## ZMO0780 (RND efflux system, outer membrane lipoprotein, NodT family) in Zymomonas mobilis

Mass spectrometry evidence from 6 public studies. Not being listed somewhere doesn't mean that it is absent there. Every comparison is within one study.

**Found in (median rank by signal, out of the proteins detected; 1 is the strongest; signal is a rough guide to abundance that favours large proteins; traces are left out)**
  cultured cells  #870 of 1500 (6 studies, 590 to 970)

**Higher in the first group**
  cellobiose-adapted growth vs glucose growth — cell pellets of Zymomonas mobilis ZM4 expressing Caulobacter crescentus glycosyl hydrolase GH3 — 1.7× (n=3)
  sucrose-adapted growth vs glucose growth — extracellular fraction (culture supernatant) of Zymomonas mobilis ZM4 expressing Caulobacter crescentus glycosyl hydrolase GH3 — 1.5× (n=3)

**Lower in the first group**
  100% hydrolysate vs minimal medium — Zymomonas mobilis ZM4 cultures grown anaerobically — 1.9× (n=3)